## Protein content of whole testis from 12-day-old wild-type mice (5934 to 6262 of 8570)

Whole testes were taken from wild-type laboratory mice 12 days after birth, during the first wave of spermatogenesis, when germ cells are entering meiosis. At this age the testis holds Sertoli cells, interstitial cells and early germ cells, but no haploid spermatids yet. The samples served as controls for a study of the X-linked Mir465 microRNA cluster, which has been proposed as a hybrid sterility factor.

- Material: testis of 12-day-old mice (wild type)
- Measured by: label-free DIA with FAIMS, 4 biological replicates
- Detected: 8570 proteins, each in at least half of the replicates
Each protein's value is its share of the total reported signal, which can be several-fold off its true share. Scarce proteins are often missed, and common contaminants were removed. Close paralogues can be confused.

F-box and WD-40 domain protein 17 (Fbxw17): 9.7 ppm; FHF complex subunit HOOK-interacting protein 1B (Fhip1b): 9.7 ppm; Kinesin-like protein KIF1B (Kif1b): 9.7 ppm; Pantothenate kinase 1 (Pank1): 9.7 ppm; Proton-coupled zinc antiporter SLC30A5 (Slc30a5): 9.7 ppm; Chromatin modification-related protein MEAF6 (Meaf6): 9.7 ppm; Vacuolar protein sorting-associated protein 37A (Vps37a): 9.7 ppm; Integrator complex assembly factor WDR73 (Wdr73): 9.7 ppm; LIM domain-containing protein 1 (Limd1): 9.7 ppm; Glucocorticoid receptor (Nr3c1): 9.7 ppm; FGFR1 oncogene partner 2 homolog (Fgfr1op2): 9.7 ppm; Glucose-induced degradation protein 4 homolog (Gid4): 9.7 ppm; AP-5 complex subunit mu-1 (Ap5m1): 9.7 ppm; Transmembrane protein 41A (Tmem41a): 9.7 ppm; Protein phosphatase Mn(2+)-dependent 1K (Ppm1k): 9.7 ppm; [Pyruvate dehydrogenase [acetyl-transferring]]-phosphatase 2, mitochondrial (Pdp2): 9.7 ppm; FYVE, RhoGEF and PH domain-containing protein 6 (Fgd6): 9.7 ppm; ATP-dependent RNA helicase DDX55 (Ddx55): 9.7 ppm; Centriolin (Cntrl): 9.6 ppm; Translocator protein (Tspo): 9.6 ppm; Meiotic nuclear division protein 1 homolog (Mnd1): 9.6 ppm.
Protein PAT1 homolog 1 (Patl1): 9.6 ppm; Rab-like protein 2A (Rabl2): 9.6 ppm; Iron-sulfur cluster assembly 1 homolog, mitochondrial (Isca1): 9.6 ppm; Histone-lysine N-methyltransferase KMT5C (Kmt5c): 9.6 ppm; Transmembrane protein 50B (Tmem50b): 9.6 ppm; Large ribosomal subunit protein bL27m (Mrpl27): 9.6 ppm; Zinc finger protein 330 (Znf330): 9.6 ppm; EH domain-binding protein 1 (Ehbp1): 9.6 ppm; CREB-regulated transcription coactivator 3 (Crtc3): 9.6 ppm; YY1-associated factor 2 (Yaf2): 9.6 ppm; Preferentially expressed antigen in melanoma-like protein 1 (Pramel1): 9.6 ppm; Ribosomal RNA-processing protein 8 (Rrp8): 9.6 ppm; Ephrin-B1 (Efnb1): 9.6 ppm; Alpha-1,2-mannosyltransferase ALG9 (Alg9): 9.6 ppm; Centrosomal protein of 135 kDa (Cep135): 9.6 ppm; Transmembrane emp24 domain-containing protein 5 (Tmed5): 9.6 ppm; WD repeat and FYVE domain-containing protein 1 (Wdfy1): 9.5 ppm; Signal peptidase complex catalytic subunit SEC11C (Sec11c): 9.5 ppm; DNA dC->dU-editing enzyme APOBEC-3 (Apobec3): 9.5 ppm; Myotubularin-related protein 12 (Mtmr12): 9.5 ppm; LysM and putative peptidoglycan-binding domain-containing protein 2 (Lysmd2): 9.5 ppm.
Delta(24)-sterol reductase (Dhcr24): 9.5 ppm; Pre-mRNA cleavage complex 2 protein Pcf11 (Pcf11): 9.5 ppm; AP-3 complex subunit sigma-2 (Ap3s2): 9.5 ppm; KICSTOR complex protein kaptin (Kptn): 9.5 ppm; Cytoplasmic dynein 2 light intermediate chain 1 (Dync2li1): 9.5 ppm; PMS1 homolog 1, mismatch repair system component (Pms1): 9.4 ppm; Volume-regulated anion channel subunit LRRC8C (Lrrc8c): 9.4 ppm; PRKC apoptosis WT1 regulator protein (Pawr): 9.4 ppm; BolA-like protein 3 (Bola3): 9.4 ppm; SPT3, SAGA and STAGA complex component (Supt3): 9.4 ppm; Serine/threonine-protein kinase STK11 (Stk11): 9.4 ppm; Alpha-actinin-3 (Actn3): 9.4 ppm; Cytoplasmic polyadenylation element-binding protein 1 (Cpeb1): 9.4 ppm; Copine-2 (Cpne2): 9.4 ppm; CKLF-like MARVEL transmembrane domain-containing protein 4 (Cmtm4): 9.4 ppm; Derlin-2 (Derl2): 9.4 ppm; Alpha/beta hydrolase domain-containing protein 17A (Abhd17a): 9.4 ppm; Ankyrin repeat domain-containing protein 46 (Ankrd46): 9.4 ppm; Galactosylgalactosylxylosylprotein 3-beta-glucuronosyltransferase 3 (B3gat3): 9.4 ppm; Protein FAM241B (Fam241b): 9.4 ppm; Major facilitator superfamily domain-containing protein 3 (Mfsd3): 9.4 ppm.
WD repeat and FYVE domain-containing protein 2 (Wdfy2): 9.4 ppm; Protein zyg-11 homolog A (Zyg11a): 9.4 ppm; Adenylate cyclase type 9 (Adcy9): 9.4 ppm; Kelch domain-containing protein 2 (Klhdc2): 9.4 ppm; Kinetochore protein NDC80 homolog (Ndc80): 9.4 ppm; Signal-induced proliferation-associated 1-like protein 3 (Sipa1l3): 9.4 ppm; UPF0538 protein C2orf76 homolog (Q9CRW3): 9.4 ppm; KH homology domain-containing protein 4 (Khdc4): 9.4 ppm; Rab9 effector protein with kelch motifs (Rabepk): 9.3 ppm; Interleukin-1 receptor accessory protein (Il1rap): 9.3 ppm; Phosphorylase b kinase regulatory subunit alpha, liver isoform (Phka2): 9.3 ppm; Cytosolic endo-beta-N-acetylglucosaminidase (Engase): 9.3 ppm; La-related protein 4B (Larp4b): 9.3 ppm; DDB1 and CUL4 associated factor 4 (Dcaf4): 9.3 ppm; Importin-13 (Ipo13): 9.3 ppm; Histone-lysine N-methyltransferase 2D (Kmt2d): 9.3 ppm; G-protein coupled receptor-associated sorting protein 2 (Gprasp2): 9.3 ppm; Nestin (Nes): 9.3 ppm; Chromatin-remodeling ATPase INO80 (Ino80): 9.3 ppm; H-2 class I histocompatibility antigen, D-37 alpha chain (H2-T23): 9.3 ppm; Mitochondrial cardiolipin hydrolase (Pld6): 9.3 ppm.
MAP kinase-activated protein kinase 3 (Mapkapk3): 9.3 ppm; Probable cysteine--tRNA ligase, mitochondrial (Cars2): 9.3 ppm; L-threonine aldolase (Tha1): 9.3 ppm; Regulatory solute carrier protein family 1 member 1 (Rsc1a1): 9.3 ppm; Tyrosine-protein kinase ABL2 (Abl2): 9.3 ppm; GON-4-like protein (Gon4l): 9.3 ppm; Death domain-associated protein 6 (Daxx): 9.3 ppm; Dystrobrevin alpha (Dtna): 9.3 ppm; PH-interacting protein (Phip): 9.3 ppm; Glycogen [starch] synthase, muscle (Gys1): 9.3 ppm; cGMP-dependent protein kinase 1 (Prkg1): 9.3 ppm; Nucleotidyltransferase MB21D2 (Mb21d2): 9.2 ppm; Fibromodulin (Fmod): 9.2 ppm; Nonsense-mediated mRNA decay factor SMG7 (Smg7): 9.2 ppm; Pigment epithelium-derived factor (Serpinf1): 9.2 ppm; Formin-binding protein 1 (Fnbp1): 9.2 ppm; Chaperone Ric-8B (Ric8b): 9.2 ppm; RING finger protein 141 (Rnf141): 9.2 ppm; Cytochrome c oxidase assembly protein COX20, mitochondrial (Cox20): 9.2 ppm; RelA-associated inhibitor (Ppp1r13l): 9.2 ppm; Wilms tumor protein homolog (Wt1): 9.2 ppm.
Protein cereblon (Crbn): 9.2 ppm; H/ACA ribonucleoprotein complex non-core subunit NAF1 (Naf1): 9.2 ppm; Pleckstrin homology-like domain family B member 1 (Phldb1): 9.2 ppm; RAS protein activator like 2 (Rasal2): 9.2 ppm; Chromatin target of PRMT1 protein (Chtop): 9.1 ppm; Alpha-ketoglutarate-dependent dioxygenase alkB homolog 3 (Alkbh3): 9.1 ppm; Cathepsin O (Ctso): 9.1 ppm; Pleckstrin homology domain-containing family A member 8 (Plekha8): 9.1 ppm; B-cell CLL/lymphoma 9-like protein (Bcl9l): 9.1 ppm; La ribonucleoprotein 1B (Larp1b): 9.1 ppm; Cell cycle checkpoint control protein RAD9B (Rad9b): 9.1 ppm; Nonsense-mediated mRNA decay factor SMG5 (Smg5): 9.1 ppm; Myeloid differentiation primary response protein MyD88 (Myd88): 9.1 ppm; Double-stranded RNA-binding protein Staufen homolog 2 (Stau2): 9.1 ppm; HORMA domain-containing protein 2 (Hormad2): 9.1 ppm; Sodium-coupled neutral amino acid transporter 5 (Slc38a5): 9.1 ppm; 52 kDa repressor of the inhibitor of the protein kinase (Thap12): 9.1 ppm; tRNA selenocysteine 1-associated protein 1 (Trnau1ap): 9.1 ppm; Forkhead box protein J3 (Foxj3): 9 ppm; Pyrroline-5-carboxylate reductase 1, mitochondrial (Pycr1): 9 ppm; TBC1 domain family member 2B (Tbc1d2b): 9 ppm.
DNA repair protein XRCC4 (Xrcc4): 9 ppm; Endonuclease III-like protein 1 (Nthl1): 9 ppm; E3 ubiquitin-protein ligase CBL-B (Cblb): 9 ppm; Receptor-interacting serine/threonine-protein kinase 2 (Ripk2): 9 ppm; Upstream stimulatory factor 2 (Usf2): 9 ppm; Cytochrome c, testis-specific (Cyct): 9 ppm; Nuclear transcription factor Y subunit alpha (Nfya): 9 ppm; Actin-related protein 5 (Actr5): 9 ppm; Lysine-specific demethylase 6A (Kdm6a): 9 ppm; Borealin (Cdca8): 9 ppm; Serine/threonine-protein phosphatase 2A 56 kDa regulatory subunit beta isoform (Ppp2r5b): 9 ppm; 5-azacytidine-induced protein 2 (Azi2): 9 ppm; Arginine-hydroxylase NDUFAF5, mitochondrial (Ndufaf5): 9 ppm; Phosphatidylinositol 3-kinase regulatory subunit gamma (Pik3r3): 9 ppm; Non-structural maintenance of chromosomes element 1 homolog (Nsmce1): 9 ppm; Transforming growth factor-beta receptor-associated protein 1 (Tgfbrap1): 9 ppm; Mediator of RNA polymerase II transcription subunit 12 (Med12): 9 ppm; Succinate dehydrogenase assembly factor 2, mitochondrial (Sdhaf2): 9 ppm; Ras-related protein Rab-24 (Rab24): 9 ppm; Microprocessor complex subunit DGCR8 (Dgcr8): 9 ppm; Cytoplasmic phosphatidylinositol transfer protein 1 (Pitpnc1): 9 ppm.
Arylsulfatase B (Arsb): 9 ppm; Autism susceptibility gene 2 protein homolog (Auts2): 9 ppm; Archaemetzincin-2 (Amz2): 9 ppm; Cerebral cavernous malformations protein 2 homolog (Ccm2): 8.9 ppm; Protein CUSTOS (Custos): 8.9 ppm; GRAM domain-containing protein 4 (Gramd4): 8.9 ppm; E3 ubiquitin-protein ligase TRIM56 (Trim56): 8.9 ppm; BLOC-2 complex member HPS3 (Hps3): 8.9 ppm; SH3 domain-containing kinase-binding protein 1 (Sh3kbp1): 8.9 ppm; Double-strand-break repair protein rad21-like protein 1 (Rad21l1): 8.9 ppm; tRNA-splicing endonuclease subunit Sen54 (Tsen54): 8.9 ppm; Dynein light chain Tctex-type 1 (Dynlt1): 8.9 ppm; Protein phosphatase 1F (Ppm1f): 8.9 ppm; Protein-associating with the carboxyl-terminal domain of ezrin (Scyl3): 8.9 ppm; Protein delta homolog 1 (Dlk1): 8.9 ppm; Centromere protein P (Cenpp): 8.9 ppm; Phenylalanine--tRNA ligase, mitochondrial (Fars2): 8.9 ppm; Olfactory marker protein (Omp): 8.9 ppm, found in 2 of 4; F-box/SPRY domain-containing protein 1 (Fbxo45): 8.9 ppm; F-box DNA helicase 1 (Fbh1): 8.9 ppm; Zinc finger protein 185 (Znf185): 8.9 ppm.
Actin-like protein 6B (Actl6b): 8.9 ppm, found in 2 of 4; Adipose-secreted signaling protein (Adissp): 8.9 ppm; NADH dehydrogenase [ubiquinone] 1 alpha subcomplex assembly factor 3 (Ndufaf3): 8.9 ppm; Centrin-3 (Cetn3): 8.9 ppm; Serine/threonine-protein phosphatase 4 regulatory subunit 4 (Ppp4r4): 8.9 ppm; INO80 complex subunit C (Ino80c): 8.9 ppm; Spermatogenesis- and oogenesis-specific basic helix-loop-helix-containing protein 1 (Sohlh1): 8.9 ppm, found in 3 of 4; Steroid receptor RNA activator 1 (Sra1): 8.9 ppm; NAD(P)H dehydrogenase [quinone] 1 (Nqo1): 8.9 ppm; Ig kappa chain V-V region L6 (Igkv14-111): 8.8 ppm; Protein PTHB1 (Bbs9): 8.8 ppm; Kinetochore protein Spc25 (Spc25): 8.8 ppm; Secernin-3 (Scrn3): 8.8 ppm; Probable proline--tRNA ligase, mitochondrial (Pars2): 8.8 ppm; N-lysine methyltransferase SMYD2 (Smyd2): 8.8 ppm; MAGE family member A10 (Magea10): 8.8 ppm; Prenylcysteine oxidase 1-like (Pcyox1l): 8.8 ppm; PR domain containing 2, with ZNF domain (Prdm2): 8.8 ppm; Leucine-rich repeat and calponin homology domain-containing protein 2 (Lrch2): 8.8 ppm; Zinc finger ZZ-type and EF-hand domain-containing protein 1 (Zzef1): 8.8 ppm; Protein NEDD1 (Nedd1): 8.8 ppm.
2-hydroxyacyl-CoA lyase 1 (Hacl1): 8.8 ppm; Msx2-interacting protein (Spen): 8.8 ppm; Meckelin (Tmem67): 8.8 ppm; Myotubularin (Mtm1): 8.8 ppm; HAUS augmin-like complex subunit 2 (Haus2): 8.8 ppm; UPF3 regulator of nonsense transcripts homolog B (yeast) (Upf3b): 8.8 ppm; Intercellular adhesion molecule 2 (Icam2): 8.8 ppm; B-cell lymphoma/leukemia 10 (Bcl10): 8.8 ppm; Magnesium-dependent phosphatase 1 (Mdp1): 8.8 ppm; Breast cancer anti-estrogen resistance protein 3 homolog (Bcar3): 8.8 ppm; Ran-binding protein 17 (Ranbp17): 8.8 ppm; AKT-interacting protein (Aktip): 8.8 ppm; Guanylate cyclase soluble subunit beta-1 (Gucy1b1): 8.8 ppm; Sigma non-opioid intracellular receptor 1 (Sigmar1): 8.8 ppm; Cilia- and flagella-associated protein 410 (Cfap410): 8.8 ppm; Vasorin (Vasn): 8.8 ppm; Hormone-sensitive lipase (Lipe): 8.8 ppm; Fatty acid-binding protein, adipocyte (Fabp4): 8.8 ppm; BLOC-2 complex member HPS6 (Hps6): 8.8 ppm; Multidrug and toxin extrusion protein 2 (Slc47a2): 8.8 ppm; ADP-ribosylation factor-like protein 8A (Arl8a): 8.8 ppm.
Golgi integral membrane protein 4 (Golim4): 8.8 ppm; Dipeptidyl peptidase 1 (Ctsc): 8.8 ppm; Palmitoyltransferase ZDHHC20 (Zdhhc20): 8.8 ppm; Kinetochore-associated protein DSN1 homolog (Dsn1): 8.8 ppm; Myosin-6 (Myh6): 8.7 ppm; NF-kappa-B-activating protein (Nkap): 8.7 ppm; Complement C1s-1 subcomponent (C1s1): 8.7 ppm; 2-(3-amino-3-carboxypropyl)histidine synthase subunit 2 (Dph2): 8.7 ppm; Protein phosphatase Slingshot homolog 3 (Ssh3): 8.7 ppm; E3 ubiquitin-protein ligase RNF185 (Rnf185): 8.7 ppm; Helicase ARIP4 (Rad54l2): 8.7 ppm; Ankyrin repeat domain-containing protein 40 (Ankrd40): 8.7 ppm; Anthrax toxin receptor 1 (Antxr1): 8.7 ppm; Golgin subfamily A member 1 (Golga1): 8.7 ppm; STE20-related kinase adapter protein alpha (Strada): 8.7 ppm; Rap guanine nucleotide exchange factor 2 (Rapgef2): 8.7 ppm; E3 ubiquitin-protein ligase TRIM35 (Trim35): 8.7 ppm; Trinucleotide repeat-containing gene 6C protein (Tnrc6c): 8.7 ppm; Signal-induced proliferation-associated protein 1 (Sipa1): 8.7 ppm; Activator of 90 kDa heat shock protein ATPase homolog 2 (Ahsa2): 8.7 ppm; Rho guanine nucleotide exchange factor TIAM1 (Tiam1): 8.7 ppm.
Small ribosomal subunit protein uS14m (Mrps14): 8.7 ppm; Sestrin-1 (Sesn1): 8.6 ppm; DCN1-like protein 2 (Dcun1d2): 8.6 ppm; Angiotensin-converting enzyme 2 (Ace2): 8.6 ppm; Junctional cadherin 5-associated protein (Jcad): 8.6 ppm; YEATS domain-containing protein 2 (Yeats2): 8.6 ppm; Lactosylceramide alpha-2,3-sialyltransferase (St3gal5): 8.6 ppm; COMM domain-containing protein 1 (Commd1): 8.6 ppm; Protein ecdysoneless homolog (Ecd): 8.6 ppm; Disco interacting protein 2 homolog C (Dip2c): 8.6 ppm; Transmembrane protein 223 (Tmem223): 8.6 ppm; Alpha-L-iduronidase (Idua): 8.6 ppm; Intercellular adhesion molecule 1 (Icam1): 8.6 ppm; Mitochondrial outer membrane protein SLC25A46 (Slc25a46): 8.6 ppm; UPF0415 protein C7orf25 homolog (Q91WD4): 8.6 ppm; Transport and Golgi organization protein 6 homolog (Tango6): 8.5 ppm; Ras-related protein Rab-43 (Rab43): 8.5 ppm; Polyamine-modulated factor 1 (Pmf1): 8.5 ppm; PHD finger protein 6 (Phf6): 8.5 ppm; Kunitz-type protease inhibitor 2 (Spint2): 8.5 ppm; Spartin (Spart): 8.5 ppm.
Mannose-binding protein A (Mbl1): 8.5 ppm; tRNA (guanine(10)-N(2))-methyltransferase TRMT11 (Trmt11): 8.5 ppm; Flt3-interacting zinc finger protein 1 (Fiz1): 8.5 ppm; BRCA1-A complex subunit Abraxas 1 (Abraxas1): 8.5 ppm; Zinc finger protein 462 (Znf462): 8.5 ppm; Mitogen-activated protein kinase kinase kinase 3 (Map3k3): 8.5 ppm; Protein GOLM2 (Golm2): 8.5 ppm; Induced myeloid leukemia cell differentiation protein Mcl-1 homolog (Mcl1): 8.5 ppm; Cell cycle control protein 50A (Tmem30a): 8.5 ppm; Gene model 648, (NCBI) (Ct45a): 8.5 ppm; Ribosomal biogenesis factor (Rbis): 8.5 ppm; tRNA-dihydrouridine(20) synthase [NAD(P)+]-like (Dus2): 8.5 ppm; Smad nuclear-interacting protein 1 (Snip1): 8.5 ppm; Epithelial discoidin domain-containing receptor 1 (Ddr1): 8.5 ppm; DnaJ homolog subfamily C member 15 (Dnajc15): 8.5 ppm, found in 3 of 4; Large ribosomal subunit protein uL10m (Mrpl10): 8.5 ppm; DnaJ homolog subfamily A member 4 (Dnaja4): 8.5 ppm; DnaJ homolog subfamily C member 1 (Dnajc1): 8.5 ppm; Nuclear receptor coactivator 6 (Ncoa6): 8.5 ppm; Spectrin beta chain, erythrocytic (Sptb): 8.4 ppm; Perilipin-2 (Plin2): 8.4 ppm.
SOSS complex subunit C (Inip): 8.4 ppm; Cyclin-dependent kinase 4 inhibitor C (Cdkn2c): 8.4 ppm; Ras-related protein Rab-33B (Rab33b): 8.4 ppm; E3 ubiquitin-protein ligase MGRN1 (Mgrn1): 8.4 ppm; Transcription factor Sp3 (Sp3): 8.4 ppm; Glutaminyl-peptide cyclotransferase (Qpct): 8.4 ppm; SUMO-interacting motif-containing protein 1 (Simc1): 8.4 ppm; Zinc finger MYND domain-containing protein 11 (Zmynd11): 8.4 ppm; Coiled-coil domain-containing protein 186 (Ccdc186): 8.4 ppm; Protein kinase C alpha type (Prkca): 8.4 ppm; Ectonucleoside triphosphate diphosphohydrolase 1 (Entpd1): 8.4 ppm; Peroxisome biogenesis factor 10 (Pex10): 8.4 ppm; Eukaryotic translation initiation factor 4E transporter (Eif4enif1): 8.4 ppm; Fibroblast growth factor 2 (Fgf2): 8.4 ppm; Kinesin heavy chain isoform 5C (Kif5c): 8.4 ppm; Protein kinase C and casein kinase II substrate protein 3 (Pacsin3): 8.4 ppm; Homeobox protein TGIF2 (Tgif2): 8.4 ppm; Exostosin-like 2 (Extl2): 8.4 ppm; ER degradation-enhancing alpha-mannosidase-like protein 2 (Edem2): 8.4 ppm; ProSAAS (Pcsk1n): 8.4 ppm; tRNA (cytosine(38)-C(5))-methyltransferase (Trdmt1): 8.4 ppm.
Kin of IRRE-like protein 1 (Kirrel1): 8.4 ppm; Pyroglutamyl-peptidase 1 (Pgpep1): 8.4 ppm; 1-acyl-sn-glycerol-3-phosphate acyltransferase epsilon (Agpat5): 8.4 ppm; M-phase-specific PLK1-interacting protein (Mplkip): 8.3 ppm; Histone deacetylase 5 (Hdac5): 8.3 ppm; Zinc finger protein 106 (Znf106): 8.3 ppm; Sorting nexin-11 (Snx11): 8.3 ppm; Leishmanolysin-like peptidase (Lmln): 8.3 ppm; Ragulator complex protein LAMTOR5 (Lamtor5): 8.3 ppm; Katanin p60 ATPase-containing subunit A-like 1 (Katnal1): 8.3 ppm; CTD nuclear envelope phosphatase 1 (Ctdnep1): 8.3 ppm; Gametocyte-specific factor 1 (Gtsf1): 8.3 ppm; Lysosomal-trafficking regulator (Lyst): 8.3 ppm; Kelch domain-containing protein 4 (Klhdc4): 8.3 ppm; N-acyl-phosphatidylethanolamine-hydrolyzing phospholipase D (Napepld): 8.3 ppm; Thyroid transcription factor 1-associated protein 26 (Ccdc59): 8.3 ppm; WD repeat domain-containing protein 83 (Wdr83): 8.3 ppm; Uncharacterized protein C1orf50 homolog (Q5EBG8): 8.3 ppm; Serine/threonine-protein phosphatase 6 regulatory ankyrin repeat subunit B (Ankrd44): 8.3 ppm; Zinc finger protein 787 (Znf787): 8.3 ppm; Aryl hydrocarbon receptor nuclear translocator (Arnt): 8.3 ppm.
LYR motif-containing protein 2 (Lyrm2): 8.3 ppm; Trafficking protein particle complex subunit 10 (Trappc10): 8.3 ppm; Cytochrome c oxidase assembly protein COX11, mitochondrial (Cox11): 8.3 ppm; Cyclin-dependent kinase 19 (Cdk19): 8.3 ppm; Pseudouridylate synthase RPUSD4, mitochondrial (Rpusd4): 8.3 ppm; Sulfate transporter (Slc26a2): 8.3 ppm; Heparan-sulfate 6-O-sulfotransferase 1 (Hs6st1): 8.3 ppm; Ribonuclease 3 (Drosha): 8.3 ppm; Alpha-1,3-mannosyl-glycoprotein 4-beta-N-acetylglucosaminyltransferase B (Mgat4b): 8.3 ppm; Bifunctional heparan sulfate N-deacetylase/N-sulfotransferase 1 (Ndst1): 8.3 ppm; Phosphatidylinositol-3,5-bisphosphate 3-phosphatase MTMR6 (Mtmr6): 8.3 ppm; Intraflagellar transport protein 172 homolog (Ift172): 8.3 ppm; Active regulator of SIRT1 (Rps19bp1): 8.3 ppm; Monoglyceride lipase (Mgll): 8.3 ppm.